**Rapamycin versus DMSO in Ctu1 knockout mouse EPP2 pancreatic cancer cells [1-301 of 903]**

Ctu1 was knocked out in mouse EPP2 pancreatic cancer cells by doxycycline-induced Cas9, and the cells were then treated with 50 nM rapamycin or DMSO for 40 hours. Ctu1 helps thiolate uridine 34 of certain tRNAs, and its loss makes these cells strongly dependent on mTORC1, which rapamycin inhibits.

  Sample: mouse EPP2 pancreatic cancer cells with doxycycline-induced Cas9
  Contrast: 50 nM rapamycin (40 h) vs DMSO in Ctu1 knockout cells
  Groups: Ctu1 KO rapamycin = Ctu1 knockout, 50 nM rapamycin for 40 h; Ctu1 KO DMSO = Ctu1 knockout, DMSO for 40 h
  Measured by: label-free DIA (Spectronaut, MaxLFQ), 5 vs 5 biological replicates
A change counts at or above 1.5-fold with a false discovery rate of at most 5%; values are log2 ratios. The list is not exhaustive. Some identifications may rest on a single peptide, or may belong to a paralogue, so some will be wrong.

Of 7594 proteins tested, 480 were higher and 423 lower in “Ctu1 KO rapamycin” than in “Ctu1 KO DMSO”.

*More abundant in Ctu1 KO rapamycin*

| Gene | Protein | Log2 fold change | Replicates agreeing |
| --- | --- | --- | --- |
| Fbln2 | Fibulin-2 | +2.7 | 5/5 |
| Fam171a1 | Family with sequence similarity 171, member A1 | +2.4 | 4/4 |
| Tango2 | Transport and Golgi organization 2 homolog | +2.2 | 2/2 |
| Nagk | N-acetyl-D-glucosamine kinase | +2.0 | 5/5 |
| Dhrs3 | Short-chain dehydrogenase/reductase 3 | +2.0 | 2/2 |
| Styk1 | Tyrosine-protein kinase STYK1 | +2.0 | 4/4 |
| Cdh13 | Cadherin-13 | +2.0 | 2/2 |
| Serpinb9b | R86 | +2.0 | 4/4 |
| Synpo | Synaptopodin | +1.9 | 5/5 |
| Col15a1 | Collagen alpha-1(XV) chain | +1.9 | 5/5 |
| Nckap5l | Nck-associated protein 5-like | +1.9 | 3/3 |
| Sema7a | Semaphorin-7A | +1.9 | 5/5 |
| Myl9 | Myosin regulatory light polypeptide 9 | +1.9 | 5/5 |
| Anxa8 | Annexin A8 | +1.8 | 5/5 |
| Tbc1d2 | TBC1 domain family member 2A | +1.8 | 5/5 |
| Nmes1 | Normal mucosa of esophagus-specific gene 1 protein | +1.8 | 5/5 |
| Itga2 | Integrin alpha-2 | +1.7 | 5/5 |
| Dynlt3 | Dynein light chain Tctex-type 3 | +1.7 | 5/5 |
| Pcdh1 | Protocadherin 1 | +1.7 | 3/3 |
| Ube2q2l | RIKEN cDNA E330021D16 gene | +1.6 | 5/5 |
| Nptx1 | Neuronal pentraxin-1 | +1.6 | 5/5 |
| Fgf2 | Fibroblast growth factor 2 | +1.6 | 2/2 |
| 2200002D01Rik | RIKEN cDNA 2200002D01 gene | +1.5 | 5/5 |
| Uap1l1 | UDP-N-acetylhexosamine pyrophosphorylase-like protein 1 | +1.5 | 5/5 |
| Vwa5a | von Willebrand factor A domain-containing protein 5A | +1.5 | 5/5 |
| Kdsr | 3-ketodihydrosphingosine reductase | +1.4 | 5/5 |
| Ccdc9b | Coiled-coil domain-containing protein 9B | +1.4 | 5/5 |
| Rdh10 | Retinol dehydrogenase 10 | +1.4 | 5/5 |
| Vat1 | Synaptic vesicle membrane protein VAT-1 homolog | +1.4 | 5/5 |
| Sphk1 | Sphingosine kinase 1 | +1.4 | 5/5 |
| Arhgap6 | Rho GTPase-activating protein 6 | +1.4 | 5/5 |
| Acta2 | Actin, aortic smooth muscle | +1.4 | 5/5 |
| Serpinb2 | Plasminogen activator inhibitor 2, macrophage | +1.4 | 5/5 |
| Gda | Guanine deaminase | +1.4 | 5/5 |
| Sorcs2 | VPS10 domain-containing receptor SorCS2 | +1.3 | 5/5 |
| Parp10 | Protein mono-ADP-ribosyltransferase PARP10 | +1.3 | 5/5 |
| Acad10 | Acyl-CoA dehydrogenase family member 10 | +1.3 | 5/5 |
| Slc27a1 | Long-chain fatty acid transport protein 1 | +1.3 | 5/5 |
| Ahnak2 | AHNAK nucleoprotein 2 | +1.3 | 5/5 |
| Fbxl20 | F-box/LRR-repeat protein 20 | +1.3 | 5/5 |
| Tgfb1i1 | Transforming growth factor beta-1-induced transcript 1 protein | +1.3 | 5/5 |
| Tagln | Transgelin | +1.3 | 5/5 |
| Gpnmb | Transmembrane glycoprotein NMB | +1.3 | 5/5 |
| ENSEMBL:ENSBTAP00000016046 | taurus) similar to fibulin-1 C isoform 1 | +1.3 | 5/5 |
| Add2 | Beta-adducin | +1.3 | 5/5 |
| Ccdc91 | Coiled-coil domain-containing protein 91 | +1.3 | 5/5 |
| Myzap | Myocardial zonula adherens protein | +1.3 | 5/5 |
| Aldh6a1 | Methylmalonate-semialdehyde/malonate-semialdehyde dehydrogenase [acylating], mitochondrial | +1.3 | 5/5 |
| Ogdhl | oxoglutarate dehydrogenase (succinyl-transferring) | +1.3 | 5/5 |
| Fggy | FGGY carbohydrate kinase domain-containing protein | +1.2 | 5/5 |
| Fam114a1 | Protein Noxp20 | +1.2 | 5/5 |
| Znf672 | Zinc finger protein 672 | +1.2 | 3/3 |
| Gnpda1 | Glucosamine-6-phosphate deaminase 1 | +1.2 | 5/5 |
| Man1c1 | alpha-1,2-Mannosidase | +1.2 | 2/2 |
| Pycr1 | Pyrroline-5-carboxylate reductase 1, mitochondrial | +1.2 | 5/5 |
| Eif4a2 | Eukaryotic initiation factor 4A-II | +1.2 | 5/5 |
| Fhl1 | Four and a half LIM domains protein 1 | +1.2 | 5/5 |
| Acox3 | Peroxisomal acyl-coenzyme A oxidase 3 | +1.2 | 4/4 |
| Tmcc3 | Transmembrane and coiled-coil domain protein 3 | +1.2 | 5/5 |
| Rasa4 | Ras GTPase-activating protein 4 | +1.1 | 5/5 |
| Mettl27 | Methyltransferase like 27 | +1.1 | 5/5 |
| Pea15 | Astrocytic phosphoprotein PEA-15 | +1.1 | 5/5 |
| Sfxn3 | Sideroflexin-3 | +1.1 | 5/5 |
| Pakap | PALM2-AKAP2 fusion protein | +1.1 | 5/5 |
| Sorbs3 | Vinexin | +1.1 | 5/5 |
| Sqor | Sulfide:quinone oxidoreductase, mitochondrial | +1.1 | 5/5 |
| Gbp2 | Guanylate-binding protein 2 | +1.1 | 5/5 |
| Pdcd4 | Programmed cell death protein 4 | +1.1 | 5/5 |
| Sfn | 14-3-3 protein sigma | +1.1 | 4/5 |
| Gprc5a | Retinoic acid-induced protein 3 | +1.1 | 4/5 |
| Dtna | Dystrobrevin alpha | +1.1 | 5/5 |
| Scrn1 | Secernin-1 | +1.1 | 3/3 |
| Rigi | Antiviral innate immune response receptor RIG-I | +1.1 | 5/5 |
| Uggt2 | UDP-glucose glycoprotein glucosyltransferase 2 | +1.1 | 5/5 |
| Dop1b | Protein DOP1B | +1.1 | 5/5 |
| Tmtc4 | Protein O-mannosyl-transferase TMTC4 | +1.1 | 3/3 |
| Adss1 | Adenylosuccinate synthetase isozyme 1 | +1.1 | 5/5 |
| Ptk2b | Protein-tyrosine kinase 2-beta | +1.1 | 5/5 |
| Mttp | Microsomal triglyceride transfer protein large subunit | +1.1 | 5/5 |
| Upp1 | Uridine phosphorylase 1 | +1.1 | 5/5 |
| Hexa | Beta-hexosaminidase subunit alpha | +1.1 | 5/5 |
| Cavin2 | Caveolae-associated protein 2 | +1.1 | 5/5 |
| Inpp5k | Inositol polyphosphate 5-phosphatase K | +1.1 | 5/5 |
| Osbpl6 | Oxysterol-binding protein-related protein 6 | +1.1 | 5/5 |
| Amdhd2 | N-acetylglucosamine-6-phosphate deacetylase | +1.0 | 5/5 |
| Eml2 | Echinoderm microtubule-associated protein-like 2 | +1.0 | 5/5 |
| Srd5a3 | Polyprenal reductase | +1.0 | 5/5 |
| Zfyve1 | Zinc finger FYVE domain-containing protein 1 | +1.0 | 5/5 |
| Dnaaf9 | Dynein axonemal assembly factor 9 | +1.0 | 5/5 |
| Gramd4 | GRAM domain-containing protein 4 | +1.0 | 5/5 |
| Pld3 | 5'-3' exonuclease PLD3 | +1.0 | 5/5 |
| Bphl | Serine hydrolase BPHL | +1.0 | 5/5 |
| Aspa | Aspartoacylase | +1.0 | 5/5 |
| Flrt2 | Leucine-rich repeat transmembrane protein FLRT2 | +1.0 | 5/5 |
| Timp2 | Metalloproteinase inhibitor 2 | +1.0 | 5/5 |
| Hint2 | Adenosine 5'-monophosphoramidase HINT2 | +1.0 | 5/5 |
| Galc | Galactocerebrosidase | +1.0 | 5/5 |
| Arg1 | Arginase-1 | +1.0 | 5/5 |
| Aga | N(4)-(beta-N-acetylglucosaminyl)-L-asparaginase | +1.0 | 5/5 |
| Abhd14b | Putative protein-lysine deacylase ABHD14B | +1.0 | 5/5 |
| Crlf1 | Cytokine receptor-like factor 1 | +1.0 | 5/5 |
| Pcbd2 | Pterin-4-alpha-carbinolamine dehydratase 2 | +1.0 | 5/5 |
| Gnpda2 | Glucosamine-6-phosphate deaminase 2 | +1.0 | 5/5 |
| Mvp | Major vault protein | +1.0 | 5/5 |
| Aldh2 | Aldehyde dehydrogenase, mitochondrial | +1.0 | 5/5 |
| S100a11 | Protein S100-A11 | +1.0 | 5/5 |
| Arhgef10 | Rho guanine nucleotide exchange factor 10 | +1.0 | 5/5 |
| Pacs2 | Phosphofurin acidic cluster sorting protein 2 | +1.0 | 5/5 |
| Micall1 | MICAL-like protein 1 | +1.0 | 5/5 |
| Tmed3 | Transmembrane emp24 domain-containing protein 3 | +1.0 | 5/5 |
| Parp3 | Protein mono-ADP-ribosyltransferase PARP3 | +1.0 | 5/5 |
| Slc35d1 | Nucleotide sugar transporter SLC35D1 | +1.0 | 5/5 |
| Aig1 | Androgen-induced gene 1 protein | +1.0 | 5/5 |
| Endod1 | Endonuclease domain-containing 1 protein | +1.0 | 5/5 |
| Otud1 | OTU domain-containing protein 1 | +1.0 | 5/5 |
| Mgst3 | Glutathione S-transferase 3, mitochondrial | +1.0 | 5/5 |
| Ghdc | GH3 domain-containing protein | +1.0 | 5/5 |
| Pnpla8 | Calcium-independent phospholipase A2-gamma | +1.0 | 5/5 |
| Copz2 | Coatomer subunit zeta-2 | +1.0 | 5/5 |
| Tecpr1 | Tectonin beta-propeller repeat-containing protein 1 | +1.0 | 5/5 |
| Naxe | NAD(P)H-hydrate epimerase | +1.0 | 5/5 |
| Lamp2 | Lysosome-associated membrane glycoprotein 2 | +0.9 | 5/5 |
| Mlycd | Malonyl-CoA decarboxylase, mitochondrial | +0.9 | 4/4 |
| Arhgdib | Rho GDP-dissociation inhibitor 2 | +0.9 | 5/5 |
| Aldh3a2 | Aldehyde dehydrogenase family 3 member A2 | +0.9 | 5/5 |
| Ak5 | Adenylate kinase isoenzyme 5 | +0.9 | 5/5 |
| Wfs1 | Wolframin | +0.9 | 5/5 |
| Ltbp3 | Latent-transforming growth factor beta-binding protein 3 | +0.9 | 5/5 |
| Mroh1 | Maestro heat-like repeat-containing protein family member 1 | +0.9 | 5/5 |
| Pdlim2 | PDZ and LIM domain protein 2 | +0.9 | 5/5 |
| Macrod1 | ADP-ribose glycohydrolase MACROD1 | +0.9 | 5/5 |
| Hykk | Hydroxylysine kinase | +0.9 | 5/5 |
| Hacl1 | 2-hydroxyacyl-CoA lyase 1 | +0.9 | 5/5 |
| Ugt1a7 | UDP-glucuronosyltransferase 1A7 | +0.9 | 5/5 |
| Cgnl1 | Cingulin-like protein 1 | +0.9 | 5/5 |
| Gpat3 | Glycerol-3-phosphate acyltransferase 3 | +0.9 | 4/5 |
| ENSEMBL:ENSBTAP00000037665 | taurus) similar to Pregnancy zone protein, partial | +0.9 | 5/5 |
| Dkk2 | Dickkopf-related protein 2 | +0.9 | 4/5 |
| Rasa1 | RAS p21 protein activator 1 | +0.9 | 5/5 |
| Prss23 | Serine protease 23 | +0.9 | 5/5 |
| Nek3 | Serine/threonine-protein kinase Nek3 | +0.9 | 4/5 |
| Irgm1 | Immunity-related GTPase family M protein 1 | +0.9 | 5/5 |
| Tor4a | Torsin-4A | +0.9 | 5/5 |
| Septin5 | Septin-5 | +0.9 | 5/5 |
| Csad | Cysteine sulfinic acid decarboxylase | +0.9 | 5/5 |
| Nenf | Neudesin | +0.9 | 5/5 |
| Slc50a1 | Sugar transporter SWEET1 | +0.9 | 5/5 |
| Plekhg5 | Pleckstrin homology domain-containing family G member 5 | +0.9 | 5/5 |
| Capg | Macrophage-capping protein | +0.9 | 5/5 |
| Nlrc4 | NLR family CARD domain-containing protein 4 | +0.9 | 4/4 |
| Pgpep1 | Pyroglutamyl-peptidase 1 | +0.9 | 5/5 |

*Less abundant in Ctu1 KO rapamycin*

| Gene | Protein | Log2 fold change | Replicates agreeing |
| --- | --- | --- | --- |
| Lrrc58 | Leucine-rich repeat-containing protein 58 | -1.9 | 5/5 |
| D17h6s53e | Uncharacterized protein C6orf47 homolog | -1.7 | 2/2 |
| Rcor2 | REST corepressor 2 | -1.7 | 5/5 |
| Fads2 | Acyl-CoA 6-desaturase | -1.6 | 5/5 |
| Kif21b | Kinesin-like protein KIF21B | -1.6 | 4/4 |
| Pcsk9 | Proprotein convertase subtilisin/kexin type 9 | -1.6 | 5/5 |
| Odf2l | Protein BCAP | -1.6 | 4/4 |
| Ly6c1 | Lymphocyte antigen 6C1 | -1.6 | 4/4 |
| Ung | Uracil-DNA glycosylase | -1.5 | 5/5 |
| Cks2 | Cyclin-dependent kinases regulatory subunit 2 | -1.5 | 5/5 |
| Cdc6 | Cell division control protein 6 homolog | -1.5 | 4/4 |
| Ccnf | Cyclin-F | -1.5 | 4/4 |
| Tk1 | Thymidine kinase, cytosolic | -1.5 | 5/5 |
| Slc16a3 | Monocarboxylate transporter 4 | -1.5 | 5/5 |
| Gjb3 | Gap junction beta-3 protein | -1.4 | 4/5 |
| Sapcd2 | Suppressor APC domain-containing protein 2 | -1.4 | 5/5 |
| Ccdc117 | Coiled-coil domain-containing protein 117 | -1.4 | 5/5 |
| Traip | E3 ubiquitin-protein ligase TRAIP | -1.4 | 3/3 |
| Mki67 | Proliferation marker protein Ki-67 | -1.4 | 5/5 |
| Dna2 | DNA replication ATP-dependent helicase/nuclease DNA2 | -1.3 | 5/5 |
| Ube2c | Ubiquitin-conjugating enzyme E2 C | -1.3 | 5/5 |
| Timm17a | Mitochondrial import inner membrane translocase subunit Tim17-A | -1.3 | 4/4 |
| Slc35f2 | Solute carrier family 35 member F2 | -1.3 | 2/2 |
| Parp16 | Protein mono-ADP-ribosyltransferase PARP16 | -1.3 | 5/5 |
| Mcrip2 | MAPK regulated corepressor interacting protein 2 | -1.2 | 5/5 |
| Idi1 | Isopentenyl-diphosphate Delta-isomerase 1 | -1.2 | 5/5 |
| H1-1 | Histone H1.1 | -1.2 | 5/5 |
| Pnn | Pinin | -1.2 | 5/5 |
| Ndufb1 | NADH dehydrogenase [ubiquinone] 1 beta subcomplex subunit 1 | -1.2 | 5/5 |
| Dlec1 | Deleted in lung and esophageal cancer protein 1 homolog | -1.2 | 5/5 |
| Sall2 | Sal-like protein 2 | -1.2 | 5/5 |
| Alas1 | 5-aminolevulinate synthase, non-specific, mitochondrial | -1.2 | 5/5 |
| Kpna2 | Importin subunit alpha-1 | -1.2 | 5/5 |
| Nrm | Nurim | -1.2 | 5/5 |
| Tet3 | Methylcytosine dioxygenase TET3 | -1.1 | 3/3 |
| Ska1 | SKA complex subunit 1 | -1.1 | 5/5 |
| Snrnp35 | U11/U12 small nuclear ribonucleoprotein 35 kDa protein | -1.1 | 5/5 |
| Spc24 | Kinetochore protein Spc24 | -1.1 | 5/5 |
| Ppm1g | Protein phosphatase 1G | -1.1 | 5/5 |
| Cdca3 | Cell division cycle-associated protein 3 | -1.1 | 5/5 |
| Tfrc | Transferrin receptor protein 1 | -1.1 | 5/5 |
| Scd2 | Stearoyl-CoA desaturase 2 | -1.1 | 5/5 |
| Nopchap1 | NOP protein chaperone 1 | -1.1 | 5/5 |
| Cdca7 | Cell division cycle-associated protein 7 | -1.1 | 5/5 |
| Chek1 | Serine/threonine-protein kinase Chk1 | -1.1 | 5/5 |
| Hmgcs1 | Hydroxymethylglutaryl-CoA synthase, cytoplasmic | -1.1 | 5/5 |
| Ddx11 | ATP-dependent DNA helicase DDX11 | -1.1 | 5/5 |
| Rex1bd | Required for excision 1-B domain-containing protein | -1.0 | 5/5 |
| Sap18 | Histone deacetylase complex subunit SAP18 | -1.0 | 5/5 |
| Recql4 | ATP-dependent DNA helicase Q4 | -1.0 | 5/5 |
| Dipk2a | Divergent protein kinase domain 2A | -1.0 | 5/5 |
| Mis18bp1 | Mis18-binding protein 1 | -1.0 | 5/5 |
| Plk1 | Serine/threonine-protein kinase PLK1 | -1.0 | 5/5 |
| Depdc1a | DEP domain-containing protein 1A | -1.0 | 4/5 |
| Usp36 | Ubiquitin carboxyl-terminal hydrolase 36 | -1.0 | 5/5 |
| Bora | Protein aurora borealis | -1.0 | 5/5 |
| Dnajc15 | DnaJ homolog subfamily C member 15 | -1.0 | 5/5 |
| Rad54l | DNA repair and recombination protein RAD54-like | -1.0 | 5/5 |
| Znf445 | Zinc finger protein 445 | -1.0 | 4/4 |
| Kif20b | Kinesin-like protein KIF20B | -1.0 | 5/5 |
| Pcdhga7 | Protocadherin gamma subfamily A, 7 | -1.0 | 4/4 |
| Jarid2 | Protein Jumonji | -1.0 | 5/5 |
| Vcan | Versican core protein | -1.0 | 5/5 |
| Knstrn | Small kinetochore-associated protein | -1.0 | 5/5 |
| Mnd1 | Meiotic nuclear division protein 1 homolog | -1.0 | 5/5 |
| Gm32717 | Predicted gene, 32717 | -1.0 | 5/5 |
| Zfand5 | AN1-type zinc finger protein 5 | -1.0 | 5/5 |
| Srsf10 | Serine/arginine-rich splicing factor 10 | -1.0 | 5/5 |
| Ubn2 | Ubinuclein-2 | -1.0 | 4/5 |
| Ubr7 | Putative E3 ubiquitin-protein ligase UBR7 | -1.0 | 5/5 |
| Fam83d | Protein FAM83D | -1.0 | 5/5 |
| Spout1 | 28S rRNA (uridine-N(3))-methyltransferase | -1.0 | 5/5 |
| Foxc1 | Forkhead box protein C1 | -1.0 | 4/5 |
| Hells | Lymphocyte-specific helicase | -1.0 | 5/5 |
| Wdr76 | WD repeat-containing protein 76 | -1.0 | 5/5 |
| Arl6ip6 | ADP-ribosylation factor-like protein 6-interacting protein 6 | -1.0 | 5/5 |
| Atad5 | ATPase family AAA domain-containing protein 5 | -1.0 | 5/5 |
| Raly | RNA-binding protein Raly | -1.0 | 5/5 |
| Aven | Cell death regulator Aven | -1.0 | 5/5 |
| Clspn | Claspin | -1.0 | 5/5 |
| Snai1 | Zinc finger protein SNAI1 | -1.0 | 4/4 |
| Hjurp | Holliday junction recognition protein | -1.0 | 5/5 |
| Llph | Protein LLP homolog | -1.0 | 5/5 |
| Pclaf | PCNA-associated factor | -1.0 | 5/5 |
| Chaf1a | Chromatin assembly factor 1 subunit A | -1.0 | 5/5 |
| Stard4 | StAR-related lipid transfer protein 4 | -1.0 | 4/5 |
| Impdh1 | Inosine-5'-monophosphate dehydrogenase 1 | -1.0 | 5/5 |
| Knop1 | Lysine-rich nucleolar protein 1 | -0.9 | 5/5 |
| Hnrnpc | Heterogeneous nuclear ribonucleoproteins C1/C2 | -0.9 | 5/5 |
| Srrm2 | Serine/arginine repetitive matrix protein 2 | -0.9 | 5/5 |
| Ltv1 | Protein LTV1 homolog | -0.9 | 5/5 |
| Wdhd1 | WD repeat and HMG-box DNA-binding protein 1 | -0.9 | 5/5 |
| Usp1 | Ubiquitin carboxyl-terminal hydrolase 1 | -0.9 | 5/5 |
| Cenpk | Centromere protein K | -0.9 | 4/5 |
| Polrmt | DNA-directed RNA polymerase, mitochondrial | -0.9 | 5/5 |
| Rgs10 | Regulator of G-protein signaling 10 | -0.9 | 5/5 |
| Cdc7 | Cell division cycle 7-related protein kinase | -0.9 | 5/5 |
| Ca12 | Carbonic anhydrase 12 | -0.9 | 5/5 |
| Spag5 | Sperm-associated antigen 5 | -0.9 | 5/5 |
| Tcf3 | Transcription factor E2-alpha | -0.9 | 5/5 |
| Gls2 | Glutaminase liver isoform, mitochondrial | -0.9 | 5/5 |
| Ccdc14 | Coiled-coil domain-containing protein 14 | -0.9 | 5/5 |
| Pbx3 | Pre-B-cell leukemia transcription factor 3 | -0.9 | 5/5 |
| Top2a | DNA topoisomerase 2-alpha | -0.9 | 5/5 |
| Kif22 | Kinesin-like protein KIF22 | -0.9 | 5/5 |
| Rfxap | Regulatory factor X-associated protein | -0.9 | 5/5 |
| Ivns1abp | Influenza virus NS1A-binding protein homolog | -0.9 | 5/5 |
| Cdc40 | Pre-mRNA-processing factor 17 | -0.9 | 5/5 |
| Donson | Protein downstream neighbor of Son | -0.9 | 5/5 |
| Tex30 | Testis-expressed protein 30 | -0.9 | 5/5 |
| Fads1 | Acyl-CoA (8-3)-desaturase | -0.9 | 5/5 |
| Scarb1 | Scavenger receptor class B member 1 | -0.9 | 4/4 |
| Kif2c | Kinesin-like protein KIF2C | -0.9 | 5/5 |
| Zmynd19 | Zinc finger MYND domain-containing protein 19 | -0.9 | 4/4 |
| Shcbp1 | SHC SH2 domain-binding protein 1 | -0.9 | 5/5 |
| Prpf38a | Pre-mRNA-splicing factor 38A | -0.9 | 5/5 |
| Acin1 | Apoptotic chromatin condensation inducer in the nucleus | -0.9 | 5/5 |
| Coil | Coilin | -0.9 | 5/5 |
| Dnajb14 | DnaJ homolog subfamily B member 14 | -0.9 | 5/5 |
| Marcksl1 | MARCKS-related protein | -0.9 | 5/5 |
| Hnrnpdl | Heterogeneous nuclear ribonucleoprotein D-like | -0.9 | 5/5 |
| Ccnb2 | G2/mitotic-specific cyclin-B2 | -0.9 | 5/5 |
| Klhl25 | Kelch-like protein 25 | -0.9 | 4/4 |
| Ska3 | SKA complex subunit 3 | -0.9 | 5/5 |
| Hmmr | Hyaluronan mediated motility receptor | -0.9 | 5/5 |
| Mfap1a/Mfap1b | Microfibrillar-associated protein 1A | -0.9 | 5/5 |
| P3h2 | Prolyl 3-hydroxylase 2 | -0.9 | 5/5 |
| Rnps1 | RNA-binding protein with serine-rich domain 1 | -0.9 | 5/5 |
| Alg13 | UDP-N-acetylglucosamine transferase subunit ALG13 | -0.9 | 5/5 |
| Fzr1 | Fizzy-related protein homolog | -0.9 | 5/5 |
| Pin4 | Peptidyl-prolyl cis-trans isomerase NIMA-interacting 4 | -0.9 | 5/5 |
| Kif15 | Kinesin-like protein KIF15 | -0.9 | 5/5 |
| Pcgf6 | Polycomb group RING finger protein 6 | -0.9 | 5/5 |
| Ube2s | Ubiquitin-conjugating enzyme E2 S | -0.9 | 5/5 |
| Dhx33 | ATP-dependent RNA helicase DHX33 | -0.9 | 5/5 |
| Dcaf13 | DDB1- and CUL4-associated factor 13 | -0.9 | 5/5 |
| Birc5 | Baculoviral IAP repeat-containing protein 5 | -0.9 | 5/5 |
| Sqle | Squalene monooxygenase | -0.9 | 5/5 |
| Odf2 | Outer dense fiber protein 2 | -0.9 | 5/5 |
| Zfp217 | Zinc finger protein 217 | -0.9 | 5/5 |
| Rif1 | Telomere-associated protein RIF1 | -0.9 | 5/5 |
| Smpdl3b | Acid sphingomyelinase-like phosphodiesterase 3b | -0.9 | 5/5 |
| Chaf1b | Chromatin assembly factor 1 subunit B | -0.9 | 5/5 |
| Esf1 | ESF1 homolog | -0.8 | 5/5 |
| Rrm1 | Ribonucleoside-diphosphate reductase large subunit | -0.8 | 5/5 |
| Cntrl | Centriolin | -0.8 | 5/5 |
| Aurkb | Aurora kinase B | -0.8 | 5/5 |
| Cdca2 | Cell division cycle-associated protein 2 | -0.8 | 5/5 |
| Agrn | Agrin | -0.8 | 5/5 |
| Ttk | Dual specificity protein kinase TTK | -0.8 | 5/5 |

Proteins of DNA replication and cell division fall, including Cdc6, Dna2, Tk1, Mki67 and Ube2c, fitting a strong block to proliferation. Idi1 and Pcsk9, linked to sterol metabolism, also decrease. Lysosomal proteins such as Lamp1 and Hexa rise modestly.